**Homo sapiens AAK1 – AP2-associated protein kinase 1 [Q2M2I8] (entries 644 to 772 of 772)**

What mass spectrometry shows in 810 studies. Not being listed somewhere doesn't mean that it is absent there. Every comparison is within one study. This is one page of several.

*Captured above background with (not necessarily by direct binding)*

- anti-AAK1 IP from wild-type vs AAK1 knockout cells, in anti-AAK1 immunoprecipitates from human hTERT RPE1 cells: 170× (n=4)
- anti-G9a pull-down vs control IgG pull-down, in immunoprecipitates from human induced pluripotent stem cells: quantified only in G9a IP (n=3, technical repeats)
- UltraID-MALT1 wild type vs UltraID-P2A-MALT1 control, in streptavidin pull-downs of biotin-labelled proteins from MALT1-knockout Jurkat cells reconstituted with UltraID constructs: 5.5× (n=3)
- AS25 monobody pull-down vs HA4 Y87A control monobody pull-down, in streptavidin pull-downs with biotinylated monobodies from human K562 cell lysate: quantified only in AS25 (n=3)
- IFNAR2-TurboID vs Lyn11-GFP-TurboID, both with IFN-α2 for 60 min, in streptavidin pull-downs of biotinylated proteins from human MRC-5/hTERT lung fibroblasts expressing TurboID fusions: 4.6× (n=3)
- BirA-KINDLIN3 vs wild type, both with biotin, in streptavidin pull-downs from human NB4 promyelocytic leukemia cells differentiated with ATRA for 7 days: 5.2× (n=3)
- TurboID-CSN5 with biotin vs without biotin, in streptavidin pull-downs from human RPMI8226 cells expressing TurboID-CSN5: 2.2× (n=3)

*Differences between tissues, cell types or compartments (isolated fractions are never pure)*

- embryonal carcinoma cells vs foreskin fibroblasts, in Homo sapiens: quantified only in Fibroblasts (n=3)
- primary adipocytes vs stromal vascular fraction, in Homo sapiens: 1.5× lower (n=7)
- density fraction 4 (endo-lysosomal-enriched EVs) vs fraction 1 (plasma membrane-enriched EVs), in extracellular vesicles isolated by density gradient from postmortem brain tissue of individuals with Alzheimer's disease: 1.9× higher (n=8)
- density fraction 8 vs fraction 1, in extracellular vesicles isolated by density gradient from postmortem brain tissue of individuals with Alzheimer's disease: 4.1× higher (n=5)
- cancer-associated fibroblasts vs cancer cell lines, in Homo sapiens: 2.4× higher (n=3)
- nucleus vs cytosol, resting cells, in Homo sapiens CD4+ T cells: 3.8× lower (n=3)
- membrane/organelle fraction vs cytosol, resting cells, in Homo sapiens CD4+ T cells: 2.4× lower (n=3)
- isolated cerebral vessels vs bulk cortical tissue, in cortical brain tissue of healthy adult humans: 6.8× lower (n=4)
- embryonic stem cells vs foreskin fibroblasts, in Homo sapiens: quantified only in Fibroblasts (n=3)
- FOXJ1-positive vs FOXJ1-negative epithelium, in laser-microdissected epithelial cells from human fallopian tube lesions and high-grade serous carcinoma: 1.6× lower (n=25)
- fibroblasts vs iPSCs, in Homo sapiens: 2.5× higher (n=3)
- foreskin fibroblasts vs H9 embryonic stem cells, in Homo sapiens: 1.7× higher (n=3)
- foreskin fibroblasts vs HS980 embryonic stem cells, in Homo sapiens: 1.6× higher (n=3)
- nuclear vs cytoplasmic fraction, mock-infected, in Homo sapiens foreskin fibroblasts: 2.7× lower (n=3)
- immortalized HCMEC/D3 cells vs primary HBMVEC, in Homo sapiens: 1.5× lower (n=3)
- nuclear fraction vs cytoplasmic fraction, in Homo sapiens HEK293F cells: 2.3× lower (n=4)
- microsomes vs cell lysate, in human HEK293T cells expressing cleavable epitope-tagged REEP5: 1.5× higher (n=3)
- HT-29 cells vs iPSCs, in Homo sapiens: 1.4× lower (n=3)
- HUVECs vs iPSCs, in Homo sapiens: 3.1× higher (n=3)
- neurites vs somata, wild-type ZNF804A, in Homo sapiens iPSC-derived cortical neurons: 1.8× higher (n=5)
- KURAMOCHI vs NIHOVCAR3 cells, in Homo sapiens: 2.3× higher (n=6)
- monocytes vs CD8+ T cells, in Homo sapiens: 3.5× lower (n=4)
- nucleus vs cytosol, in human neural stem cells: 2.1× lower (n=4)
- RKO cells vs iPSCs, in Homo sapiens: 1.9× lower (n=3)
- extruded nanovesicles vs whole cell lysate, in Homo sapiens trophectoderm stem cells: 1.9× lower (n=5)

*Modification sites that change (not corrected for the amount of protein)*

- S14 phosphorylation (Q2M2I8): 2 µM rosiglitazone vs solvent control, in differentiated human SGBS adipocytes at day 12: 2.1× lower (n=4)
- S14 phosphorylation (Q2M2I8): differentiated adipocytes (solvent) vs preadipocytes, in differentiated human SGBS adipocytes at day 12 vs human SGBS preadipocytes: 2.6× lower (n=4)
- S18 phosphorylation (Q2M2I8): 10% serum (10 min) vs untreated, in human cardiac myocytes (HCM) in culture: 1.7× lower (n=4)
- S18 phosphorylation (Q2M2I8): 10% serum (10 min) vs untreated, in human DLD-1 cells: 110× lower (n=4)
- S18 phosphorylation (Q2M2I8): 10% serum (10 min) vs untreated, in human ML-1 cells: 29× lower (n=4)
- S18 phosphorylation (Q2M2I8): vvDD-IL2 vaccinia virus infection vs mock, in human PANC-1 pancreatic carcinoma cells: 1.5× lower (n=4)
- S20 phosphorylation (Q2M2I8): CRP-XL (10 µg/ml, 5 min) vs resting, in washed blood platelets from healthy adult volunteers: 1.4× lower (n=5)
- S21 phosphorylation (Q2M2I8): brigatinib (2.5 µM, 24 h) vs untreated, in human OVCAR-8 ovarian cancer cells: 1.8× lower (n=3)
- S21 phosphorylation (Q2M2I8): DYRK1B-SFB overexpression (doxycycline, 36 h) vs DYRK1B control line, in human RPE1 epithelial cells: 1.3× higher (n=2)
- S21 phosphorylation (Q2M2I8): LB-100 (4 µM, 12 h) vs untreated, in human SW-480 colorectal adenocarcinoma cells: 2.7× higher (n=4)
- S26 phosphorylation (Q2M2I8): CRP-XL (10 µg/ml, 5 min) vs resting, in washed blood platelets from healthy adult volunteers: 1.5× lower (n=5)
- S618 phosphorylation (Q2M2I8): CT45 siRNA vs control siRNA, carboplatin, in human 59M ovarian cancer cells: 1.7× higher (n=4)
- S623 phosphorylation (Q2M2I8): differentiated adipocytes (solvent) vs preadipocytes, in differentiated human SGBS adipocytes at day 12 vs human SGBS preadipocytes: 1.9× lower (n=4)
- S623 phosphorylation (Q2M2I8): 4 days vs 0 min of differentiation, in human pluripotent stem cells differentiating into cerebral organoids: 1.4× lower (n=4)
- S624 phosphorylation (Q2M2I8): differentiated adipocytes (solvent) vs preadipocytes, in differentiated human SGBS adipocytes at day 12 vs human SGBS preadipocytes: 2× lower (n=4)
- S637 phosphorylation (Q2M2I8): hypoxia and glucose deprivation vs normoxia and glucose-replete, in human 5637 bladder cancer cells: 8.1× higher (n=3)
- S637 phosphorylation (Q2M2I8): 10% serum (10 min) vs untreated, in human BT-474 cells: 2.1× higher (n=4)
- S637 phosphorylation (Q2M2I8): 10% serum (10 min) vs untreated, in human HaCaT cells: 1.7× higher (n=4)
- S637 phosphorylation (Q2M2I8): advanced heart failure vs non-failing control, in left ventricle myocardium of adult humans: 2× higher (n=8)
- S637 phosphorylation (Q2M2I8): activation for 15 min vs unstimulated, in human Jurkat T cells: 1.5× lower (n=3)
- S637 phosphorylation (Q2M2I8): activation for 6 h vs unstimulated, in human Jurkat T cells: 2.9× lower (n=3)
- S637 phosphorylation (Q2M2I8): activation for 18 h vs unstimulated, in human Jurkat T cells: 1.8× lower (n=3)
- S637 phosphorylation (Q2M2I8): tamoxifen-resistant (TAMR) vs parental, both serum-starved and unstimulated, in human MCF7 breast cancer cells: 4.8× higher (n=3)
- S637 phosphorylation (Q2M2I8): cisplatin for 24 h vs untreated, V5 control cells, in human OVCAR5 ovarian cancer cells: 2.1× lower (n=4)
- S637 phosphorylation (Q2M2I8): cisplatin for 24 h vs untreated, V5-CT45 cells, in human OVCAR5 ovarian cancer cells: 2.4× lower (n=4)
- S637 phosphorylation (Q2M2I8): vvDD-IL2 vaccinia virus infection vs mock, in human PANC-1 pancreatic carcinoma cells: 1.8× higher (n=4)
- S637 phosphorylation (Q2M2I8): okadaic acid vs untreated, in human retinal pigment epithelial cells: 2.5× higher (n=3)
- S637 phosphorylation (Q2M2I8): DYRK1A(WT)-SFB overexpression vs parental, in human RPE-1 retinal pigment epithelial cells: 1.7× higher (n=4)
- S637 phosphorylation (Q2M2I8): differentiated adipocytes (solvent) vs preadipocytes, in differentiated human SGBS adipocytes at day 12 vs human SGBS preadipocytes: 3.3× lower (n=4)
- S637 phosphorylation (Q2M2I8): SCF (8 min) vs untreated, in human skin-derived mast cells cultured from skin: 3.1× lower (n=3)
- S637 phosphorylation (Q2M2I8): 4 days vs 0 min of differentiation, in human pluripotent stem cells differentiating into cerebral organoids: 2.1× lower (n=4)
- S652 phosphorylation (Q2M2I8): CRP-XL (10 µg/ml, 5 min) vs resting, in washed blood platelets from healthy adult volunteers: 2.1× lower (n=5)
- S652 phosphorylation (Q2M2I8): Salmonella infection (30 min) vs uninfected, in human HCT116 cells: 2.3× higher (n=3)
- S652 phosphorylation (Q2M2I8): Salmonella infection (2 h) vs uninfected, in human HCT116 cells: 2.1× higher (n=3)
- S652 phosphorylation (Q2M2I8): 10% serum (10 min) vs untreated, in human ML-1 cells: 71× lower (n=4)
- S652 phosphorylation (Q2M2I8): 8 days vs 0 min of differentiation, in human pluripotent stem cells differentiating into cerebral organoids: 1.8× higher (n=4)
- S670 phosphorylation (Q2M2I8): activation for 15 min vs unstimulated, in human Jurkat T cells: 2× lower (n=3)
- S670 phosphorylation (Q2M2I8): activation for 18 h vs unstimulated, in human Jurkat T cells: 1.7× lower (n=3)
- S670 phosphorylation (Q2M2I8): cisplatin for 24 h vs untreated, V5-CT45 cells, in human OVCAR5 ovarian cancer cells: 3.8× higher (n=4)
- S676 phosphorylation (Q2M2I8): CT45 siRNA vs control siRNA, untreated, in human 59M ovarian cancer cells: 2.8× higher (n=4)
- S676 phosphorylation (Q2M2I8): cisplatin for 24 h vs untreated, V5-CT45 cells, in human OVCAR5 ovarian cancer cells: 18× higher (n=4)
- S678 phosphorylation (Q2M2I8): 10% serum (10 min) vs untreated, in human cardiac myocytes (HCM) in culture: 2.8× lower (n=4)
- S678 phosphorylation (Q2M2I8): activation for 15 min vs unstimulated, in human Jurkat T cells: 2.3× lower (n=3)
- S678 phosphorylation (Q2M2I8): activation for 18 h vs unstimulated, in human Jurkat T cells: 2.1× lower (n=3)
- S678 phosphorylation (Q2M2I8): cisplatin for 24 h vs untreated, V5-CT45 cells, in human OVCAR5 ovarian cancer cells: 6× higher (n=4)
- S678 phosphorylation (Q2M2I8): USP7 inhibitor (2 h) vs untreated, in human retinal pigment epithelial cells: 1.5× higher (n=3)
- S678 phosphorylation (Q2M2I8): USP7 inhibitor (4 h) vs untreated, in human retinal pigment epithelial cells: 1.3× higher (n=2)
- S678 phosphorylation (Q2M2I8): DYRK1A(WT)-SFB overexpression vs parental, in human RPE-1 retinal pigment epithelial cells: 1.7× higher (n=4)
- S678 phosphorylation (Q2M2I8): kinase-dead DYRK1A(K188R)-SFB vs wild-type DYRK1A-SFB overexpression, in human RPE-1 retinal pigment epithelial cells: 1.5× lower (n=4)
- S682 phosphorylation (Q2M2I8): CRP-XL (10 µg/ml, 5 min) vs resting, in washed blood platelets from healthy adult volunteers: 1.4× lower (n=5)
- S731 phosphorylation (Q2M2I8): 10% serum (10 min) vs untreated, in human cardiac myocytes (HCM) in culture: 2.6× lower (n=4)
- S731 phosphorylation (Q2M2I8): 10% serum (10 min) vs untreated, in human HaCaT cells: 1.6× lower (n=4)
- S731 phosphorylation (Q2M2I8): 10% serum (10 min) vs untreated, in human ML-1 cells: 1.5× lower (n=4)
- S731 phosphorylation (Q2M2I8): cisplatin for 24 h vs untreated, V5 control cells, in human OVCAR5 ovarian cancer cells: 2.1× lower (n=4)
- S731 phosphorylation (Q2M2I8): cisplatin for 24 h vs untreated, V5-CT45 cells, in human OVCAR5 ovarian cancer cells: 2× lower (n=4)
- S846 phosphorylation (Q2M2I8): 10% serum (10 min) vs untreated, in human cardiac myocytes (HCM) in culture: 2.4× higher (n=4)
- S846 phosphorylation (Q2M2I8): VEGFA (15 min) vs untreated, in human coronary artery endothelial cells in culture: quantified only in VEGFA 15 min (n=4)
- S846 phosphorylation (Q2M2I8): 10% serum (10 min) vs untreated, in human DLD-1 cells: 8.8× higher (n=4)
- S846 phosphorylation (Q2M2I8): orthochromatic stage vs polychromatophilic stage, in FACS-sorted erythroid cells from in vitro differentiation of human CD34+ hematopoietic stem and progenitor cells: 4× higher (n=4)
- S846 phosphorylation (Q2M2I8): 10% serum (10 min) vs untreated, in human HaCaT cells: 6.8× higher (n=4)
- S846 phosphorylation (Q2M2I8): 10% serum (10 min) vs untreated, in human HepG2 cells: 2.7× higher (n=4)
- S846 phosphorylation (Q2M2I8): monkeypox virus infection (12 h) vs mock, in human foreskin fibroblast HFF-1 cells: 2.6× higher (n=5)
- S846 phosphorylation (Q2M2I8): monkeypox virus infection (24 h) vs mock, in human foreskin fibroblast HFF-1 cells: 2.4× higher (n=5)
- S846 phosphorylation (Q2M2I8): 10% serum (10 min) vs untreated, in human ML-1 cells: 2.2× higher (n=4)
- S846 phosphorylation (Q2M2I8): cisplatin for 24 h vs untreated, V5 control cells, in human OVCAR5 ovarian cancer cells: 2.8× higher (n=4)
- T354 phosphorylation (Q2M2I8): 10% serum (10 min) vs untreated, in human DLD-1 cells: 3.1× higher (n=4)
- T389 phosphorylation (Q2M2I8): 10% serum (10 min) vs untreated, in human cardiac myocytes (HCM) in culture: 1.5× lower (n=4)
- T389 phosphorylation (Q2M2I8): 10% serum (10 min) vs untreated, in human DLD-1 cells: 1.5× lower (n=4)
- T389 phosphorylation (Q2M2I8): 10% serum (10 min) vs untreated, in human HaCaT cells: 2.1× lower (n=4)
- T389 phosphorylation (Q2M2I8): 10% serum (10 min) vs untreated, in human ML-1 cells: 1.6× lower (n=4)
- T389 phosphorylation (Q2M2I8): kinase-dead DYRK1A(K188R)-SFB vs wild-type DYRK1A-SFB overexpression, in human RPE-1 retinal pigment epithelial cells: 1.4× higher (n=4)
- T389 phosphorylation (Q2M2I8): 2 µM rosiglitazone vs solvent control, in differentiated human SGBS adipocytes at day 12: 9.5× higher (n=4)
- T389 phosphorylation (Q2M2I8): LB-100 (4 µM, 12 h) vs untreated, in human SW-480 colorectal adenocarcinoma cells: 2.7× higher (n=4)
- T606 phosphorylation (Q2M2I8): CT45 siRNA vs control siRNA, untreated, in human 59M ovarian cancer cells: 1.6× lower (n=4)
- T606 phosphorylation (Q2M2I8): monkeypox virus infection (24 h) vs mock, in human foreskin fibroblast HFF-1 cells: 1.7× lower (n=5)
- T606 phosphorylation (Q2M2I8): cisplatin for 24 h vs untreated, V5 control cells, in human OVCAR5 ovarian cancer cells: 2× lower (n=4)
- T606 phosphorylation (Q2M2I8): cisplatin for 24 h vs untreated, V5-CT45 cells, in human OVCAR5 ovarian cancer cells: 2.5× lower (n=4)
- T606 phosphorylation (Q2M2I8): DYRK1A(WT)-SFB overexpression vs parental, in human RPE-1 retinal pigment epithelial cells: 1.3× higher (n=4)
- T606 phosphorylation (Q2M2I8): kinase-dead DYRK1A(K188R)-SFB vs wild-type DYRK1A-SFB overexpression, in human RPE-1 retinal pigment epithelial cells: 1.3× lower (n=4)
- T606 phosphorylation (Q2M2I8): 2 µM rosiglitazone vs solvent control, in differentiated human SGBS adipocytes at day 12: 4.9× higher (n=4)
- T606 phosphorylation (Q2M2I8): differentiated adipocytes (solvent) vs preadipocytes, in differentiated human SGBS adipocytes at day 12 vs human SGBS preadipocytes: 21× lower (n=4)
- T606 phosphorylation (Q2M2I8): additional 10% serum (10 min) vs untreated, in human SU-DHL-4 cells: 2.5× lower (n=4)
- T620 phosphorylation (Q2M2I8): CRP-XL (10 µg/ml, 5 min) vs resting, in washed blood platelets from healthy adult volunteers: 1.4× lower (n=5)
- T620 phosphorylation (Q2M2I8): DYRK1A(WT)-SFB overexpression vs parental, in human RPE-1 retinal pigment epithelial cells: 1.5× higher (n=4)
- T620 phosphorylation (Q2M2I8): kinase-dead DYRK1A(K188R)-SFB vs wild-type DYRK1A-SFB overexpression, in human RPE-1 retinal pigment epithelial cells: 1.4× lower (n=4)
- T620 phosphorylation (Q2M2I8): differentiated adipocytes (solvent) vs preadipocytes, in differentiated human SGBS adipocytes at day 12 vs human SGBS preadipocytes: 2.1× lower (n=4)
- T620 phosphorylation (Q2M2I8): 4 days vs 0 min of differentiation, in human pluripotent stem cells differentiating into cerebral organoids: 1.4× lower (n=4)
- T672 and/or T673 phosphorylation (Q2M2I8): DYRK1B-SFB overexpression (doxycycline, 36 h) vs DYRK1B control line, in human RPE1 epithelial cells: 1.4× higher (n=2)
- T674 phosphorylation (Q2M2I8): CT45 siRNA vs control siRNA, untreated, in human 59M ovarian cancer cells: 3.1× higher (n=4)
- T674 phosphorylation (Q2M2I8): orthochromatic stage vs polychromatophilic stage, in FACS-sorted erythroid cells from in vitro differentiation of human CD34+ hematopoietic stem and progenitor cells: 4.2× higher (n=4)
- T674 phosphorylation (Q2M2I8): 10% serum (10 min) vs untreated, in human HaCaT cells: 3.2× lower (n=4)
- T674 phosphorylation (Q2M2I8): activation for 15 min vs unstimulated, in human Jurkat T cells: 1.8× lower (n=3)
- T674 phosphorylation (Q2M2I8): activation for 18 h vs unstimulated, in human Jurkat T cells: 1.9× lower (n=3)
- T674 phosphorylation (Q2M2I8): USP7 inhibitor (2 h) vs untreated, in human retinal pigment epithelial cells: 1.3× higher (n=3)
- T674 phosphorylation (Q2M2I8): SCF (30 min) vs untreated, in human skin-derived mast cells cultured from skin: 5.7× lower (n=3)
- T674 phosphorylation (Q2M2I8): SCF (30 min) vs untreated, in human skin-derived mast cells cultured from foreskin tissue: 5.7× lower (n=3)
- T674 and/or S678 phosphorylation (Q2M2I8): mavacamten vs DMSO control, in human cardiac organoids derived from pluripotent stem cells in culture: quantified only in Mavacamten (n=4)